**Proteasome activator subunit 4 (PSME4) in Chlorocebus sabaeus**

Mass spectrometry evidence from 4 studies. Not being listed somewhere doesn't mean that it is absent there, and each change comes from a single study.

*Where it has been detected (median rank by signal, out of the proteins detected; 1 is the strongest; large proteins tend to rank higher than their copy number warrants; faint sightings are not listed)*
- COS-7 cells | no. 3000 of 7900 (1 study)
- Vero E6 cells | no. 3000 of 6100 (1 study)
- Vero E6 cells (Chlorocebus sabaeus with Severe acute respiratory syndrome coronavirus 2) | no. 2700 of 4400 (3 studies, 1100 to 2900)